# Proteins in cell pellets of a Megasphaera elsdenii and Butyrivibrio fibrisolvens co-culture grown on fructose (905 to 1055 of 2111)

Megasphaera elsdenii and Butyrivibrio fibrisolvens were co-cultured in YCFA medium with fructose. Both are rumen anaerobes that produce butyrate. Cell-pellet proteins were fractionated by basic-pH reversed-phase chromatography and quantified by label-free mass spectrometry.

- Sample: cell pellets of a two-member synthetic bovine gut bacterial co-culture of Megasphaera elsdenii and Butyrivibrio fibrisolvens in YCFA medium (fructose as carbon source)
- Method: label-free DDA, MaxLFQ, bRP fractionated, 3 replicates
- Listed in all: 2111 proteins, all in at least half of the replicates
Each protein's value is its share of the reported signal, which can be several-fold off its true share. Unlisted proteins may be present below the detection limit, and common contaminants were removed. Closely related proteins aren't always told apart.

905. SHI49958.1 (Nitroreductase) from Butyrivibrio fibrisolvens  0.013%
906. SHI58950.1 (Ribosomal protein L7Ae) from Butyrivibrio fibrisolvens  0.013%
907. SHH13764.1 (Thioredoxin reductase) from Butyrivibrio fibrisolvens  0.013%
908. SHH04531.1 (hypothetical protein SAMN02745229_00078) from Butyrivibrio fibrisolvens  0.013%
909. SHI46748.1 (ATP-dependent Clp protease ATP-binding subunit ClpC) from Butyrivibrio fibrisolvens  0.013%
910. SHI25388.1 (peptide chain release factor 1) from Butyrivibrio fibrisolvens  0.013%
911. SHH94296.1 (guanylate kinase) from Butyrivibrio fibrisolvens  0.013%
912. SHI25059.1 (Acetyltransferase (GNAT) domain-containing protein) from Butyrivibrio fibrisolvens  0.013%
913. SHI24452.1 (indolepyruvate ferredoxin oxidoreductase alpha subunit) from Butyrivibrio fibrisolvens  0.013%
914. SHI18727.1 (xylulose-5-phosphate/fructose-6-phosphate phosphoketolase) from Butyrivibrio fibrisolvens  0.013%
915. SHI90496.1 (DNA-binding response regulator, OmpR family, contains REC and winged-helix (wHTH) domain) from Butyrivibrio fibrisolvens  0.013%
916. AVO74165.1 (DNA polymerase III subunit beta) from Megasphaera elsdenii  0.013%
917. SHI92127.1 (molecular chaperone Hsp33) from Butyrivibrio fibrisolvens  0.013%
918. SHI27696.1 (phosphoribosylaminoimidazole-succinocarboxamide synthase) from Butyrivibrio fibrisolvens  0.013%
919. SHH56011.1 (trk system potassium uptake protein TrkA) from Butyrivibrio fibrisolvens  0.013%
920. AVO74230.1 (xanthine phosphoribosyltransferase) from Megasphaera elsdenii  0.013%
921. AVO74899.1 (lactoylglutathione lyase) from Megasphaera elsdenii  0.013%
922. SHI03775.1 (carbamoyl-phosphate synthase large subunit) from Butyrivibrio fibrisolvens  0.013%
923. SHH69790.1 (ribulose-phosphate 3-epimerase) from Butyrivibrio fibrisolvens  0.013%
924. AVO74175.1 (D-alanyl-D-alanine carboxypeptidase) from Megasphaera elsdenii  0.012%
925. SHI18440.1 (Enterochelin esterase) from Butyrivibrio fibrisolvens  0.012%
926. SHI44098.1 (4-diphosphocytidyl-2-C-methyl-D-erythritol kinase) from Butyrivibrio fibrisolvens  0.012%
927. AVO74152.1 (diaminopimelate epimerase) from Megasphaera elsdenii  0.012%
928. AVO75221.1 (glutamate-1-semialdehyde-2,1-aminomutase) from Megasphaera elsdenii  0.012%
929. SHH06029.1 (L-lactate dehydrogenase) from Butyrivibrio fibrisolvens  0.012%
930. SHH47599.1 (phosphate:acyl-[acyl carrier protein] acyltransferase) from Butyrivibrio fibrisolvens  0.012%
931. SHI23204.1 (ATP phosphoribosyltransferase) from Butyrivibrio fibrisolvens  0.012%
932. SHI25459.1 (N-acetylglutamate kinase) from Butyrivibrio fibrisolvens  0.012%
933. AVO74421.1 (30S ribosomal protein S10) from Megasphaera elsdenii  0.012%
934. WP_014016113.1 (HAD family hydrolase) from Megasphaera elsdenii  0.012%
935. SHI24461.1 (indolepyruvate ferredoxin oxidoreductase beta subunit) from Butyrivibrio fibrisolvens  0.012%
936. AVO75026.1 (glutamate-5-semialdehyde dehydrogenase) from Megasphaera elsdenii  0.012%
937. SHI34729.1 (Cell fate regulator YaaT, PSP1 superfamily (controls sporulation, competence, biofilm development)) from Butyrivibrio fibrisolvens  0.012%
938. SHI24356.1 (isocitrate dehydrogenase (NADP)) from Butyrivibrio fibrisolvens  0.012%
939. AVO74919.1 (U32 family peptidase) from Megasphaera elsdenii  0.012%
940. AVO74459.1 (capsular biosynthesis protein) from Megasphaera elsdenii  0.012%
941. SHI92754.1 (4-alpha-glucanotransferase) from Butyrivibrio fibrisolvens  0.012%
942. SHI25052.1 (Acetyltransferase (GNAT) domain-containing protein) from Butyrivibrio fibrisolvens  0.012%
943. AVO74403.1 (iron hydrogenase) from Megasphaera elsdenii  0.012%
944. AVO74547.1 (UDP-N-acetylglucosamine 1-carboxyvinyltransferase) from Megasphaera elsdenii  0.012%
945. SHI84818.1 (electron transport complex protein RnfG) from Butyrivibrio fibrisolvens  0.012%
946. AVO74580.1 ((d)CMP kinase) from Megasphaera elsdenii  0.012%
947. SHH02806.1 (1,4-alpha-glucan branching enzyme) from Butyrivibrio fibrisolvens  0.012%
948. AVO74466.1 (nucleotide sugar dehydrogenase) from Megasphaera elsdenii  0.012%
949. SHI56946.1 (PhoH-like ATPase) from Butyrivibrio fibrisolvens  0.012%
950. AVO73787.1 (UDP-3-O-[3-hydroxymyristoyl] N-acetylglucosamine deacetylase) from Megasphaera elsdenii  0.012%
951. SHI42133.1 (oligopeptide transport system substrate-binding protein) from Butyrivibrio fibrisolvens  0.012%
952. SHI26854.1 (Acyl-CoA hydrolase) from Butyrivibrio fibrisolvens  0.012%
953. AVO74806.1 (ATP-dependent Clp endopeptidase, proteolytic subunit ClpP) from Megasphaera elsdenii  0.012%
954. SHI15702.1 (Transcriptional regulator, contains XRE-family HTH domain) from Butyrivibrio fibrisolvens  0.012%
955. AVO75387.1 (cyclase family protein) from Megasphaera elsdenii  0.012%
956. SHH43197.1 (TIGR03943 family protein) from Butyrivibrio fibrisolvens  0.012%
957. SHI49907.1 (8-oxo-dGTP pyrophosphatase MutT, NUDIX family) from Butyrivibrio fibrisolvens  0.012%
958. SHI27067.1 (small subunit ribosomal protein S14) from Butyrivibrio fibrisolvens  0.012%
959. SHH69736.1 (hypothetical protein SAMN02745229_00851) from Butyrivibrio fibrisolvens  0.012%
960. SHI62515.1 (4Fe-4S binding domain-containing protein) from Butyrivibrio fibrisolvens  0.012%
961. AVO75476.1 (oxidoreductase) from Megasphaera elsdenii  0.012%
962. SHH12726.1 (oligopeptide transport system ATP-binding protein) from Butyrivibrio fibrisolvens  0.012%
963. SHI20062.1 (D-alanine-D-alanine ligase) from Butyrivibrio fibrisolvens  0.012%
964. SHI18379.1 (simple sugar transport system substrate-binding protein) from Butyrivibrio fibrisolvens  0.012%
965. SHI28472.1 (Glycerophosphoryl diester phosphodiesterase) from Butyrivibrio fibrisolvens  0.012%
966. AVO75291.1 (flavodoxin-dependent (E)-4-hydroxy-3-methylbut-2-enyl-diphosphate synthase) from Megasphaera elsdenii  0.012%
967. SHI72592.1 (thioredoxin reductase (NADPH)) from Butyrivibrio fibrisolvens  0.012%
968. AVO74114.1 (hydrogenase expression/formation protein HypE) from Megasphaera elsdenii  0.012%
969. SHJ07053.1 (hypothetical protein SAMN02745229_04058) from Butyrivibrio fibrisolvens  0.011%
970. SHH68480.1 (galactokinase) from Butyrivibrio fibrisolvens  0.011%
971. AVO74130.1 (cobalt chelatase) from Megasphaera elsdenii  0.011%
972. SHH47309.1 (spermidine/putrescine transport system ATP-binding protein) from Butyrivibrio fibrisolvens  0.011%
973. SHI53562.1 (F-type H+-transporting ATPase subunit gamma) from Butyrivibrio fibrisolvens  0.011%
974. AVO73661.1 (flavin reductase family protein) from Megasphaera elsdenii  0.011%
975. AVO74142.1 (YbaB/EbfC family nucleoid-associated protein) from Megasphaera elsdenii  0.011%
976. AVO75039.1 (molecular chaperone HtpG) from Megasphaera elsdenii  0.011%
977. CS3D02G535900.1.cds1  0.011%
978. AVO75106.1 (peptidase S58 family protein) from Megasphaera elsdenii  0.011%
979. SHI91766.1 (LytTr DNA-binding domain-containing protein) from Butyrivibrio fibrisolvens  0.011%
980. SHH14251.1 (hypothetical protein SAMN02745229_00341) from Butyrivibrio fibrisolvens  0.011%
981. SHI24487.1 (Uncharacterized conserved protein, contains tandem ACT domains) from Butyrivibrio fibrisolvens  0.011%
982. SHI58799.1 (ribosome maturation factor RimP) from Butyrivibrio fibrisolvens  0.011%
983. AVO73932.1 (nickel-dependent lactate racemase) from Megasphaera elsdenii  0.011%
984. WP_014015667.1 (NAD(P)-dependent oxidoreductase) from Megasphaera elsdenii  0.011%
985. SHH48736.1 (ribose-phosphate pyrophosphokinase) from Butyrivibrio fibrisolvens  0.011%
986. AVO74352.1 (NYN domain-containing protein) from Megasphaera elsdenii  0.011%
987. AVO73791.1 (flavodoxin) from Megasphaera elsdenii  0.011%
988. SHH55478.1 (hypothetical protein SAMN02745229_00656) from Butyrivibrio fibrisolvens  0.011%
989. SHI56063.1 (DNA gyrase subunit B) from Butyrivibrio fibrisolvens  0.011%
990. SHH88281.1 (Uncharacterized conserved protein, contains FIST_N domain) from Butyrivibrio fibrisolvens  0.011%
991. SHI38237.1 (4-O-beta-D-mannosyl-D-glucose phosphorylase) from Butyrivibrio fibrisolvens  0.011%
992. AVO73645.1 (peptidase T) from Megasphaera elsdenii  0.011%
993. AVO75305.1 (XTP/dITP diphosphatase) from Megasphaera elsdenii  0.011%
994. AVO74966.1 (leucine--tRNA ligase) from Megasphaera elsdenii  0.011%
995. AVO73578.1 (homocysteine S-methyltransferase) from Megasphaera elsdenii  0.011%
996. SHI62044.1 (Protein N-acetyltransferase, RimJ/RimL family) from Butyrivibrio fibrisolvens  0.011%
997. AVO74004.1 (thiamine phosphate synthase) from Megasphaera elsdenii  0.011%
998. SHH48798.1 (GTP-binding protein) from Butyrivibrio fibrisolvens  0.011%
999. SHH82445.1 (diaminopimelate decarboxylase) from Butyrivibrio fibrisolvens  0.011%
1000. SHJ00265.1 (hypothetical protein SAMN02745229_03958) from Butyrivibrio fibrisolvens  0.011%
1001. SHI84278.1 (shikimate kinase) from Butyrivibrio fibrisolvens  0.011%
1002. AVO74307.1 (MBL fold metallo-hydrolase) from Megasphaera elsdenii  0.011%
1003. SHI23224.1 (phosphoribosyl-ATP pyrophosphatase /phosphoribosyl-AMP cyclohydrolase) from Butyrivibrio fibrisolvens  0.011%
1004. SHI26160.1 (beta-galactosidase) from Butyrivibrio fibrisolvens  0.011%
1005. AVO74502.1 (ABC transporter ATP-binding protein) from Megasphaera elsdenii  0.011%
1006. AVO73962.1 (3-phosphoshikimate 1-carboxyvinyltransferase) from Megasphaera elsdenii  0.011%
1007. SHI28655.1 (GDSL-like Lipase/Acylhydrolase family protein) from Butyrivibrio fibrisolvens  0.011%
1008. SHI12888.1 (Respiratory-chain NADH dehydrogenase, subunit) from Butyrivibrio fibrisolvens  0.011%
1009. SHH70512.1 (L-arabinose isomerase) from Butyrivibrio fibrisolvens  0.011%
1010. SHJ04735.1 (glutamate-5-semialdehyde dehydrogenase) from Butyrivibrio fibrisolvens  0.011%
1011. AVO74179.1 (PTS fructose transporter subunit IIC) from Megasphaera elsdenii  0.01%
1012. AVO74158.1 (acetolactate decarboxylase) from Megasphaera elsdenii  0.01%
1013. SHH94175.1 (starch synthase) from Butyrivibrio fibrisolvens  0.01%
1014. AVO74527.1 (glutamine--fructose-6-phosphate transaminase (isomerizing)) from Megasphaera elsdenii  0.01%
1015. SHH14493.1 (hypothetical protein SAMN02745229_00347) from Butyrivibrio fibrisolvens  0.01%
1016. AVO75065.1 (deoxyuridine 5'-triphosphate nucleotidohydrolase) from Megasphaera elsdenii  0.01%
1017. SHI25992.1 (cysteine desulfurase / selenocysteine lyase) from Butyrivibrio fibrisolvens  0.01%
1018. AVO73487.1 (metal-dependent hydrolase) from Megasphaera elsdenii  0.01%
1019. SHI15326.1 (chemotaxis protein CheD) from Butyrivibrio fibrisolvens  0.01%
1020. AVO73723.1 (kinase/pyrophosphorylase) from Megasphaera elsdenii  0.01%
1021. SHH53993.1 (transcriptional repressor NrdR) from Butyrivibrio fibrisolvens  0.01%
1022. SHH44933.1 (Isopentenyldiphosphate isomerase) from Butyrivibrio fibrisolvens  0.01%
1023. AVO75233.1 (dihydroorotate dehydrogenase) from Megasphaera elsdenii  0.01%
1024. AVO74311.1 (FAD-binding oxidoreductase) from Megasphaera elsdenii  0.01%
1025. SHJ04042.1 (Right handed beta helix region) from Butyrivibrio fibrisolvens  0.01%
1026. AVO75028.1 (HD domain-containing protein) from Megasphaera elsdenii  0.01%
1027. AVO75615.1 (UDP-N-acetylmuramoyl-L-alanyl-D-glutamate--2,6-diaminopimelate ligase) from Megasphaera elsdenii  0.01%
1028. AVO74671.1 (signal recognition particle protein) from Megasphaera elsdenii  0.01%
1029. SHI22849.1 (Chromosome partitioning ATPase, Mrp family, contains Fe-S cluster) from Butyrivibrio fibrisolvens  0.01%
1030. SHI22471.1 (L-glyceraldehyde 3-phosphate reductase) from Butyrivibrio fibrisolvens  0.01%
1031. SHI47381.1 (carbamoyl-phosphate synthase large subunit) from Butyrivibrio fibrisolvens  0.01%
1032. SHI20526.1 (cell division transport system ATP-binding protein) from Butyrivibrio fibrisolvens  0.01%
1033. SHI18291.1 (Acetyl esterase/lipase) from Butyrivibrio fibrisolvens  0.01%
1034. SHI02844.1 (NADH-FMN oxidoreductase RutF, flavin reductase (DIM6/NTAB) family) from Butyrivibrio fibrisolvens  0.01%
1035. SHI18369.1 (simple sugar transport system ATP-binding protein) from Butyrivibrio fibrisolvens  0.01%
1036. SHI96762.1 (hypothetical protein SAMN02745229_03907) from Butyrivibrio fibrisolvens  0.01%
1037. SHH03040.1 (preprotein translocase subunit YajC) from Butyrivibrio fibrisolvens  0.01%
1038. SHI24149.1 (hypothetical protein SAMN02745229_02313) from Butyrivibrio fibrisolvens  0.01%
1039. SHI15543.1 (flagellar basal-body rod modification protein FlgD) from Butyrivibrio fibrisolvens  0.0099%
1040. AVO73852.1 (polyamine aminopropyltransferase) from Megasphaera elsdenii  0.0099%
1041. AVO74014.1 (glycerol dehydrogenase) from Megasphaera elsdenii  0.0099%
1042. AVO74650.1 (4-hydroxy-tetrahydrodipicolinate synthase) from Megasphaera elsdenii  0.0099%
1043. AVO73793.1 (nickel-dependent lactate racemase) from Megasphaera elsdenii  0.0098%
1044. SHI72208.1 (hypothetical protein SAMN02745229_03517) from Butyrivibrio fibrisolvens  0.0098%
1045. SHI22010.1 (Putative adhesin) from Butyrivibrio fibrisolvens  0.0098%
1046. AVO73812.1 (energy-coupling factor transporter ATPase) from Megasphaera elsdenii  0.0098%
1047. SHH69892.1 (N-carbamoylputrescine amidase) from Butyrivibrio fibrisolvens  0.0098%
1048. AVO73769.1 (hypothetical protein C6362_01725) from Megasphaera elsdenii  0.0098%
1049. SHI27734.1 (PH domain-containing protein) from Butyrivibrio fibrisolvens  0.0098%
1050. SHI45374.1 (hypothetical protein SAMN02745229_03103) from Butyrivibrio fibrisolvens  0.0098%
1051. SHI55471.1 (beta-galactosidase) from Butyrivibrio fibrisolvens  0.0097%
1052. AVO74571.1 (30S ribosomal protein S12 methylthiotransferase RimO) from Megasphaera elsdenii  0.0097%
1053. SHI36380.1 (pyrroline-5-carboxylate reductase) from Butyrivibrio fibrisolvens  0.0097%
1054. AVO73621.1 (alpha-hydroxy-acid oxidizing enzyme) from Megasphaera elsdenii  0.0097%
1055. SHH90525.1 (Polysaccharide deacetylase) from Butyrivibrio fibrisolvens  0.0097%